Os04g0524400, Os04g0524400 protein in Oryza sativa

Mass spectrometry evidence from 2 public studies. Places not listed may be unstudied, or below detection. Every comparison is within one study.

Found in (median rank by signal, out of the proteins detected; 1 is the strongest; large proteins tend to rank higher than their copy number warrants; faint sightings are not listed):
  seed; no. 1700 of 6000 (1 study)
  leaf; no. 3300 of 7000 (2 studies, 2400 to 4200)

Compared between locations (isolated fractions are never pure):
  Oryza sativa | seed vs leaf | 1.6× higher (n=3)